Proteome changes after MALAT1 knockdown in human HCCLM3 hepatocellular carcinoma cells [1-355 of 710]

MALAT1 is an abundant, highly conserved nuclear long noncoding RNA that has been proposed to regulate alternative splicing and transcription, and is linked to cancer progression. HCCLM3 hepatocellular carcinoma cells were transfected with an siRNA against MALAT1 or with a non-targeting control siRNA. Whole-cell proteomes were then compared by label-free LC-MS/MS. MALAT1 itself is an RNA, so it cannot appear among the measured proteins.

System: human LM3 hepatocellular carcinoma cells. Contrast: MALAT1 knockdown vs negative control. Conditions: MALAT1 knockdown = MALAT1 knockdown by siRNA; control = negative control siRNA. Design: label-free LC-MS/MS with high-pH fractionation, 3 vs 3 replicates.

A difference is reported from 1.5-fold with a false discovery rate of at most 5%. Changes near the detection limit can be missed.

Of 5250 proteins tested, 365 were higher and 345 lower in “MALAT1 knockdown” than in “control”.

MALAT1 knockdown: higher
symbol	name	fold	consistent replicates
RPS29	Small ribosomal subunit protein uS14	7.9×	3/3
TFAP4	Transcription factor AP-4	6.7×	3/3
RPS23	Small ribosomal subunit protein uS12	4.8×	3/3
CASP2	Caspase-2	4.8×	3/3
ATP6AP2	Renin receptor	4.3×	3/3
GBA1	Lysosomal acid glucosylceramidase	4×	3/3
ZNF146	Zinc finger protein OZF	3.9×	3/3
NCAPH2	Condensin-2 complex subunit H2	3.8×	3/3
TMEM126A	Transmembrane protein 126A	3.7×	3/3
DUSP11	RNA/RNP complex-1-interacting phosphatase	3.7×	3/3
CLEC2B	C-type lectin domain family 2 member B	3.6×	3/3
PPP1R10	Serine/threonine-protein phosphatase 1 regulatory subunit 10	3.2×	3/3
NCAPG2	Condensin-2 complex subunit G2	3.2×	3/3
MBNL2	Muscleblind-like protein 2	3.1×	3/3
HSDL1	Inactive hydroxysteroid dehydrogenase-like protein 1	3.1×	3/3
S100A6	Protein S100-A6	3.1×	3/3
PLEKHG4	Puratrophin-1	2.9×	3/3
ACTR5	Actin-related protein 5	2.9×	3/3
RSU1	Ras suppressor protein 1	2.8×	3/3
IFI30	Gamma-interferon-inducible lysosomal thiol reductase	2.8×	3/3
MAP3K2	Mitogen-activated protein kinase kinase kinase 2	2.6×	3/3
TAX1BP1	Tax1-binding protein 1	2.6×	3/3
LTBR	Tumor necrosis factor receptor superfamily member 3	2.6×	3/3
MRPL27	Large ribosomal subunit protein bL27m	2.5×	3/3
THG1L	Probable tRNA(His) guanylyltransferase	2.5×	3/3
NHLRC2	NHL repeat-containing protein 2	2.5×	3/3
URB2	Unhealthy ribosome biogenesis protein 2 homolog	2.4×	3/3
SCO1	Protein SCO1 homolog, mitochondrial	2.4×	3/3
SAMD4B	Protein Smaug homolog 2	2.4×	3/3
MFN1	Mitofusin-1	2.4×	3/3
SRSF3	Serine/arginine-rich splicing factor 3	2.4×	3/3
FLAD1	FAD synthase	2.4×	3/3
H3C1/H3-4	Histone H3.1	2.4×	3/3
MBNL1	Muscleblind-like protein 1	2.4×	3/3
FHL2	Four and a half LIM domains protein 2	2.3×	3/3
H2AC14/H2AC12/H2AJ/…	Histone H2A type 1-J	2.3×	3/3
PLXND1	Plexin-D1	2.3×	3/3
LAMP1	Lysosome-associated membrane glycoprotein 1	2.3×	3/3
GLUL	Glutamine synthetase	2.3×	3/3
TGFBR1	TGF-beta receptor type-1	2.3×	3/3
BNIP3L	BCL2/adenovirus E1B 19 kDa protein-interacting protein 3-like	2.3×	3/3
AKR1C1	Aldo-keto reductase family 1 member C1	2.2×	3/3
RPS26/RPS26P11	Small ribosomal subunit protein eS26	2.2×	3/3
GFPT2	Glutamine--fructose-6-phosphate aminotransferase [isomerizing] 2	2.2×	2/2
DLGAP5	Disks large-associated protein 5	2.2×	3/3
RPL27	Large ribosomal subunit protein eL27	2.2×	3/3
MTPAP	Poly(A) RNA polymerase, mitochondrial	2.2×	3/3
TRIP10	Cdc42-interacting protein 4	2.2×	3/3
RELL1	RELT-like protein 1	2.2×	3/3
SMARCAD1	SWI/SNF-related matrix-associated actin-dependent regulator of chromatin subfamily A containing DEAD/H box 1	2.2×	3/3
COX11	Cytochrome c oxidase assembly protein COX11, mitochondrial	2.2×	3/3
BCKDHA	2-oxoisovalerate dehydrogenase subunit alpha, mitochondrial	2.2×	3/3
MGLL	Monoglyceride lipase	2.1×	3/3
LRP8	Low-density lipoprotein receptor-related protein 8	2.1×	3/3
RBIS	Ribosomal biogenesis factor	2.1×	3/3
RPL15	Large ribosomal subunit protein eL15	2.1×	3/3
KCMF1	E3 ubiquitin-protein ligase KCMF1	2.1×	3/3
ABT1	Activator of basal transcription 1	2.1×	3/3
PROSER2	Proline and serine-rich protein 2	2.1×	3/3
STARD7	StAR-related lipid transfer protein 7, mitochondrial	2.1×	3/3
MECP2	Methyl-CpG-binding protein 2	2.1×	3/3
MT2A/MT1G	Metallothionein-2	2.1×	3/3
HAX1	HCLS1-associated protein X-1	2.1×	3/3
NDUFS6	NADH dehydrogenase [ubiquinone] iron-sulfur protein 6, mitochondrial	2.1×	3/3
CUTC	Copper homeostasis protein cutC homolog	2×	2/2
EEF1E1	Eukaryotic translation elongation factor 1 epsilon-1	2×	3/3
SUCLG1	Succinate--CoA ligase [ADP/GDP-forming] subunit alpha, mitochondrial	2×	3/3
SLC25A1	Tricarboxylate transport protein, mitochondrial	2×	3/3
RFX1	MHC class II regulatory factor RFX1	2×	3/3
INTS3	Integrator complex subunit 3	2×	3/3
ISG15	Ubiquitin-like protein ISG15	2×	3/3
CFL2	Cofilin-2	2×	3/3
TSPAN6	Tetraspanin-6	2×	3/3
NFS1	Cysteine desulfurase	2×	3/3
LARS2	Leucine--tRNA ligase, mitochondrial	2×	3/3
BLMH	Bleomycin hydrolase	2×	3/3
TRIM26	Tripartite motif-containing protein 26	2×	3/3
HMGB2	High mobility group protein B2	2×	3/3
EP400	E1A-binding protein p400	2×	3/3
MED23	Mediator of RNA polymerase II transcription subunit 23	2×	3/3
DCAF8	DDB1- and CUL4-associated factor 8	1.9×	3/3
RBBP5	Retinoblastoma-binding protein 5	1.9×	3/3
PDCD2L	Programmed cell death protein 2-like	1.9×	3/3
CD58	Lymphocyte function-associated antigen 3	1.9×	3/3
TASOR	Protein TASOR	1.9×	3/3
TSPO	Translocator protein	1.9×	3/3
FAF1	FAS-associated factor 1	1.9×	3/3
PCSK9	Proprotein convertase subtilisin/kexin type 9	1.9×	3/3
KGD4	Alpha-ketoglutarate dehydrogenase component 4	1.9×	3/3

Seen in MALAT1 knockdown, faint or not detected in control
gene	protein name	replicates detected
ATP5MF	ATP synthase F(0) complex subunit f, mitochondrial	3/3
SURF4	Surfeit locus protein 4	3/3
SEC61G	Protein transport protein Sec61 subunit gamma	3/3
SNRPE	Small nuclear ribonucleoprotein E	3/3
LSM5	U6 snRNA-associated Sm-like protein LSm5	3/3
DENND4A	C-myc promoter-binding protein	3/3
RLIG1	RNA ligase 1	3/3
H1-4	Histone H1.4	3/3
TMEM109	Voltage-gated monoatomic cation channel TMEM109	3/3
CREG1	Protein CREG1	3/3
TOMM6	Mitochondrial import receptor subunit TOM6 homolog	3/3
SNRPG/SNRPGP15	Small nuclear ribonucleoprotein G	3/3
ABRACL	Costars family protein ABRACL	3/3
ARL2BP	ADP-ribosylation factor-like protein 2-binding protein	3/3
PDZD2	PDZ domain-containing protein 2	3/3
VPS37C	Vacuolar protein sorting-associated protein 37C	3/3
DHRS2	Dehydrogenase/reductase SDR family member 2, mitochondrial	3/3
MRPL41	Large ribosomal subunit protein mL41	3/3
KCNAB2	Voltage-gated potassium channel subunit beta-2	3/3
SLC7A1	High affinity cationic amino acid transporter 1	3/3
SLC12A6	Solute carrier family 12 member 6	3/3
PPP6R2	Serine/threonine-protein phosphatase 6 regulatory subunit 2	3/3
FIS1	Mitochondrial fission 1 protein	3/3
CD9	CD9 antigen	3/3
NAF1	H/ACA ribonucleoprotein complex non-core subunit NAF1	3/3
MEA1	Male-enhanced antigen 1	3/3
BCL3	B-cell lymphoma 3 protein	3/3
IFT27	Intraflagellar transport protein 27 homolog	3/3
TUBB4A	Tubulin beta-4A chain	3/3
CBX1	Chromobox protein homolog 1	3/3
SREBF2	Sterol regulatory element-binding protein 2	3/3
TSPAN3	Tetraspanin-3	3/3
TPRG1L	Tumor protein p63-regulated gene 1-like protein	3/3
SCOC	Short coiled-coil protein	3/3
TRAPPC4	Trafficking protein particle complex subunit 4	3/3
PERP	p53 apoptosis effector related to PMP-22	3/3
RAB29	Ras-related protein Rab-7L1	3/3
WDR54	WD repeat-containing protein 54	3/3
RPUSD3	Mitochondrial mRNA pseudouridine synthase RPUSD3	3/3
POGLUT1	Protein O-glucosyltransferase 1	3/3
NDUFB1	NADH dehydrogenase [ubiquinone] 1 beta subcomplex subunit 1	3/3
PDE8A	High affinity cAMP-specific and IBMX-insensitive 3',5'-cyclic phosphodiesterase 8A	3/3
TCF3	Transcription factor E2-alpha	3/3
ALG5	Dolichyl-phosphate beta-glucosyltransferase	3/3
CEP152	Centrosomal protein of 152 kDa	3/3
DNAH8	Dynein axonemal heavy chain 8	3/3
COMMD2	COMM domain-containing protein 2	3/3
OSBPL2	Oxysterol-binding protein-related protein 2	3/3
FYN	Tyrosine-protein kinase Fyn	3/3
DNER	Delta and Notch-like epidermal growth factor-related receptor	3/3
MRGBP	MRG/MORF4L-binding protein	3/3
CES1	Liver carboxylesterase 1	3/3
HDAC6	Protein deacetylase HDAC6	3/3
TEFM	Transcription elongation factor, mitochondrial	3/3
RBM42	RNA-binding protein 42	3/3
NRM	Nurim	3/3
HPS6	BLOC-2 complex member HPS6	3/3
SIGMAR1	Sigma non-opioid intracellular receptor 1	3/3
GSTM4	Glutathione S-transferase Mu 4	3/3
SETD5	Histone-lysine N-methyltransferase SETD5	3/3
XPNPEP3	Xaa-Pro aminopeptidase 3	3/3
GLB1	Beta-galactosidase	3/3
EPHX2	Bifunctional epoxide hydrolase 2	3/3
HSPA13	Heat shock 70 kDa protein 13	3/3
TOLLIP	Toll-interacting protein	3/3
INTS9	Integrator complex subunit 9	3/3
ASAH1	Acid ceramidase	3/3
MID1IP1	Mid1-interacting protein 1	3/3
MTMR14	Phosphatidylinositol-3,5-bisphosphate 3-phosphatase MTMR14	3/3
SULT1A1/SULT1A2	Sulfotransferase 1A1	3/3
MRPS10	Small ribosomal subunit protein uS10m	3/3
CLP1	Polyribonucleotide 5'-hydroxyl-kinase Clp1	3/3
WDR73	Integrator complex assembly factor WDR73	3/3
UBE2L6	Ubiquitin/ISG15-conjugating enzyme E2 L6	3/3
TAGLN	Transgelin	3/3
RWDD1	RWD domain-containing protein 1	3/3
ME3	NADP-dependent malic enzyme, mitochondrial	3/3
MRPS6	Small ribosomal subunit protein bS6m	3/3
ELMO3	Engulfment and cell motility protein 3	3/3
GINS2	DNA replication complex GINS protein PSF2	3/3
BET1L	BET1-like protein	3/3
UBP1	Upstream-binding protein 1	3/3
AKR1D1	Aldo-keto reductase family 1 member D1	3/3
MAML1	Mastermind-like protein 1	3/3
ARFRP1	ADP-ribosylation factor-related protein 1	3/3
PIGU	GPI-anchor transamidase component PIGU	3/3
CDC34	Ubiquitin-conjugating enzyme E2 R1	3/3
GPAA1	GPI-anchor transamidase component GPAA1	3/3
TSPAN13	Tetraspanin-13	3/3

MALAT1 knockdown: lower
gene name	protein	fold	consistent replicates
RPS19BP1	Active regulator of SIRT1	4.8×	3/3
RAB8A	Ras-related protein Rab-8A	3.9×	3/3
LIG4	DNA ligase 4	3.3×	3/3
LMBRD1	Lysosomal cobalamin transport escort protein LMBD1	2.9×	3/3
KMT2A	Histone-lysine N-methyltransferase 2A	2.7×	3/3
USP28	Ubiquitin carboxyl-terminal hydrolase 28	2.7×	3/3
ARPC5L	Actin-related protein 2/3 complex subunit 5-like protein	2.6×	3/3
TAX1BP3	Tax1-binding protein 3	2.6×	3/3
MND1	Meiotic nuclear division protein 1 homolog	2.5×	3/3
QKI	KH domain-containing RNA-binding protein QKI	2.5×	3/3
ABCB10	ATP-binding cassette sub-family B member 10, mitochondrial	2.4×	3/3
ATP6V0D1	V-type proton ATPase subunit d 1	2.4×	3/3
MCFD2	Multiple coagulation factor deficiency protein 2	2.4×	3/3
HMGN5	High mobility group nucleosome-binding domain-containing protein 5	2.3×	3/3
ACTR1B	Beta-centractin	2.3×	3/3
PTBP2	Polypyrimidine tract-binding protein 2	2.3×	3/3
STK3	Serine/threonine-protein kinase 3	2.3×	3/3
MASTL	Serine/threonine-protein kinase greatwall	2.2×	3/3
PARD3	Partitioning defective 3 homolog	2.2×	3/3
NHEJ1	Non-homologous end-joining factor 1	2.2×	3/3
PFDN1	Prefoldin subunit 1	2.2×	3/3
SURF1	Surfeit locus protein 1	2.2×	3/3
ZFC3H1	Zinc finger C3H1 domain-containing protein	2.1×	3/3
GALNT7	N-acetylgalactosaminyltransferase 7	2.1×	3/3
EEF1B2	Elongation factor 1-beta	2.1×	3/3
RPLP1	Large ribosomal subunit protein P1	2.1×	3/3
VRK1	Serine/threonine-protein kinase VRK1	2.1×	3/3
AGTRAP	Type-1 angiotensin II receptor-associated protein	2.1×	3/3
RTN4	Reticulon-4	2.1×	3/3
BAX	Apoptosis regulator BAX	2.1×	3/3
RNF181	E3 ubiquitin-protein ligase RNF181	2.1×	3/3
PNKD	Probable thioesterase PNKD	2×	3/3
IMUP	Immortalization up-regulated protein	2×	3/3
ZNRF2	E3 ubiquitin-protein ligase ZNRF2	2×	3/3
ARL3	ADP-ribosylation factor-like protein 3	2×	3/3
MZT2B/MZT2A	Mitotic-spindle organizing protein 2B	2×	3/3
PJA2	E3 ubiquitin-protein ligase Praja-2	2×	3/3
CKS1B	Cyclin-dependent kinases regulatory subunit 1	2×	3/3
TTYH3	Protein tweety homolog 3	2×	3/3
SNX17	Sorting nexin-17	2×	3/3
CRAT	Carnitine O-acetyltransferase	2×	3/3
TNRC6A	Trinucleotide repeat-containing gene 6A protein	2×	3/3
PDK3	[Pyruvate dehydrogenase (acetyl-transferring)] kinase isozyme 3, mitochondrial	2×	3/3
CDKN1C	Cyclin-dependent kinase inhibitor 1C	2×	3/3
SCRN2	Secernin-2	2×	3/3
PARD6B	Partitioning defective 6 homolog beta	2×	3/3
UAP1L1	UDP-N-acetylhexosamine pyrophosphorylase-like protein 1	2×	3/3
ARMT1	Damage-control phosphatase ARMT1	2×	3/3
MAIP1	m-AAA protease-interacting protein 1, mitochondrial	2×	3/3
APOBEC3B	DNA dC->dU-editing enzyme APOBEC-3B	2×	3/3
POMP	Proteasome maturation protein	1.9×	3/3
Q6ZSR9	Uncharacterized protein FLJ45252	1.9×	3/3
TAF2	Transcription initiation factor TFIID subunit 2	1.9×	3/3
UXS1	UDP-glucuronic acid decarboxylase 1	1.9×	3/3
CHMP2A	Charged multivesicular body protein 2a	1.9×	3/3
PMF1	Polyamine-modulated factor 1	1.9×	3/3
SCAMP1	Secretory carrier-associated membrane protein 1	1.9×	3/3
PFN2	Profilin-2	1.9×	3/3
RBBP9	Serine hydrolase RBBP9	1.9×	3/3
ACOX1	Peroxisomal acyl-coenzyme A oxidase 1	1.9×	3/3
TUBB8	Tubulin beta-8 chain	1.9×	3/3
FYCO1	FYVE and coiled-coil domain-containing protein 1	1.8×	3/3
SYNPO	Synaptopodin	1.8×	3/3
TDP2	Tyrosyl-DNA phosphodiesterase 2	1.8×	3/3
EEF1A2	Elongation factor 1-alpha 2	1.8×	3/3
UBR2	E3 ubiquitin-protein ligase UBR2	1.8×	3/3
GATD3	Glutamine amidotransferase-like class 1 domain-containing protein 3, mitochondrial	1.8×	3/3
AAK1	AP2-associated protein kinase 1	1.8×	3/3
PTMS	Parathymosin	1.8×	3/3
RAB14	Ras-related protein Rab-14	1.8×	3/3
ATP6V1F	V-type proton ATPase subunit F	1.8×	3/3
VAMP8	Vesicle-associated membrane protein 8	1.8×	3/3
RIPK1	Receptor-interacting serine/threonine-protein kinase 1	1.8×	3/3
ETHE1	Persulfide dioxygenase ETHE1, mitochondrial	1.8×	3/3
DDX52	Probable ATP-dependent RNA helicase DDX52	1.8×	3/3
GCDH	Glutaryl-CoA dehydrogenase, mitochondrial	1.8×	3/3
PPP2R1B	Serine/threonine-protein phosphatase 2A 65 kDa regulatory subunit A beta isoform	1.8×	3/3
UBL4A	Ubiquitin-like protein 4A	1.8×	3/3
VAPB	Vesicle-associated membrane protein-associated protein B/C	1.8×	3/3
TP53RK	EKC/KEOPS complex subunit TP53RK	1.8×	3/3
TRIOBP	TRIO and F-actin-binding protein	1.8×	3/3
TCEAL4	Transcription elongation factor A protein-like 4	1.8×	3/3
PIH1D1	PIH1 domain-containing protein 1	1.8×	3/3
GLO1	Lactoylglutathione lyase	1.7×	3/3
SCARB1	Scavenger receptor class B member 1	1.7×	3/3
TRNT1	CCA tRNA nucleotidyltransferase 1, mitochondrial	1.7×	3/3
EHBP1	EH domain-binding protein 1	1.7×	3/3
DNAJB4	DnaJ homolog subfamily B member 4	1.7×	3/3

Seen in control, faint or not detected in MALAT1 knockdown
symbol	description	replicates detected
CAVIN2	Caveolae-associated protein 2	3/3
CD63	CD63 antigen	3/3
PLPP2	Phospholipid phosphatase 2	3/3
FDX1	Adrenodoxin, mitochondrial	3/3
TMA16	Translation machinery-associated protein 16	3/3
AMZ2	Archaemetzincin-2	3/3
TGOLN2	Trans-Golgi network integral membrane protein 2	3/3
KANSL1	KAT8 regulatory NSL complex subunit 1	3/3
MAP2K7	Dual specificity mitogen-activated protein kinase kinase 7	3/3
ANPEP	Aminopeptidase N	3/3
ASPM	Abnormal spindle-like microcephaly-associated protein	3/3
MSMO1	Methylsterol monooxygenase 1	3/3
TMEM245	Transmembrane protein 245	3/3
OS9	Protein OS-9	3/3
WNK2	Serine/threonine-protein kinase WNK2	3/3
GGPS1	Geranylgeranyl pyrophosphate synthase	3/3
WDR91	WD repeat-containing protein 91	3/3
CHMP3	Charged multivesicular body protein 3	3/3
LYPD3	Ly6/PLAUR domain-containing protein 3	3/3
CRELD2	Protein disulfide isomerase CRELD2	3/3
GCFC2	Intron Large complex component GCFC2	3/3
SMIM13	Small integral membrane protein 13	3/3
NRBF2	Nuclear receptor-binding factor 2	3/3
RALGAPA1	Ral GTPase-activating protein subunit alpha-1	3/3
SERINC3	Serine incorporator 3	3/3
ALG8	Dolichyl pyrophosphate Glc1Man9GlcNAc2 alpha-1,3-glucosyltransferase	3/3
FAM133B	Protein FAM133B	3/3
PSEN2	Presenilin-2	3/3
USE1	Vesicle transport protein USE1	3/3
DUS2	tRNA-dihydrouridine(20) synthase [NAD(P)+]-like	3/3
RNASEH1	Ribonuclease H1	3/3
MYO9B	Unconventional myosin-IXb	3/3
HINT3	Adenosine 5'-monophosphoramidase HINT3	3/3
OTUD6B	Deubiquitinase OTUD6B	3/3
DLGAP4	Disks large-associated protein 4	3/3
SLC30A5	Proton-coupled zinc antiporter SLC30A5	3/3
SLC26A6	Solute carrier family 26 member 6	3/3
CHAF1B	Chromatin assembly factor 1 subunit B	3/3
NAP1L5	Nucleosome assembly protein 1-like 5	3/3
PITHD1	PITH domain-containing protein 1	3/3
VEZT	Vezatin	3/3
RSBN1	Lysine-specific demethylase 9	3/3
ZBTB11	Zinc finger and BTB domain-containing protein 11	3/3
MYO19	Unconventional myosin-XIX	3/3
PYROXD1	Pyridine nucleotide-disulfide oxidoreductase domain-containing protein 1	3/3
POLE4	DNA polymerase epsilon subunit 4	3/3
ARLN	Sarcoplasmic/endoplasmic reticulum calcium ATPase regulator ARLN	3/3
MAFK	Transcription factor MafK	3/3
SH3BP5	SH3 domain-binding protein 5	3/3
PCGF6	Polycomb group RING finger protein 6	3/3
ACP6	Lysophosphatidic acid phosphatase type 6	3/3
MRM3	rRNA methyltransferase 3, mitochondrial	3/3
NPC1L1	NPC1-like intracellular cholesterol transporter 1	3/3
YRDC	Threonylcarbamoyl-AMP synthase	3/3
VMP1	Vacuole membrane protein 1	3/3
BACH1	Transcription regulator protein BACH1	3/3
TMT1A	Thiol S-methyltransferase TMT1A	3/3
RARS2	Probable arginine--tRNA ligase, mitochondrial	3/3
KCT2	Keratinocyte-associated transmembrane protein 2	3/3
C15orf39	Uncharacterized protein C15orf39	3/3
FAM120B	Constitutive coactivator of peroxisome proliferator-activated receptor gamma	3/3
INPP1	Inositol polyphosphate 1-phosphatase	3/3
CAVIN3	Caveolae-associated protein 3	3/3
BUD13	BUD13 homolog	3/3
TRMT10A	tRNA methyltransferase 10 homolog A	3/3
TAF8	Transcription initiation factor TFIID subunit 8	3/3
ZBTB17	Zinc finger and BTB domain-containing protein 17	3/3
PWWP2A	PWWP domain-containing protein 2A	3/3
CRCP	DNA-directed RNA polymerase III subunit RPC9	3/3
OARD1	ADP-ribose glycohydrolase OARD1	3/3
INO80E	INO80 complex subunit E	3/3
CEP170B	Centrosomal protein of 170 kDa protein B	3/3
MED19	Mediator of RNA polymerase II transcription subunit 19	3/3
AGTPBP1	Cytosolic carboxypeptidase 1	3/3
ENDOD1	Endonuclease domain-containing 1 protein	3/3
FSAF1	40S small subunit processome assembly factor 1	3/3
ZCCHC17	Zinc finger CCHC domain-containing protein 17	3/3
MMS22L	Protein MMS22-like	3/3
ZFAND5	AN1-type zinc finger protein 5	3/3
PALM	Paralemmin-1	3/3
FAM177A1	Protein FAM177A1	3/3
CBX4	E3 SUMO-protein ligase CBX4	3/3
IFI44	Interferon-induced protein 44	3/3
AP1S2	AP-1 complex subunit sigma-2	3/3
ID1	DNA-binding protein inhibitor ID-1	3/3
DIPK2A	Divergent protein kinase domain 2A	3/3
AVEN	Cell death regulator Aven	3/3
IFIH1	Interferon-induced helicase C domain-containing protein 1	3/3
ELMOD2	ELMO domain-containing protein 2	3/3

Changes are scattered across many pathways rather than forming a single theme. Several small ribosomal subunit proteins (RPS29, RPS23) and two condensin II subunits (NCAPH2, NCAPG2) are among the proteins higher after knockdown, while non-homologous end-joining factors (LIG4, NHEJ1) are lower. Some changes may be off-target effects of the siRNA.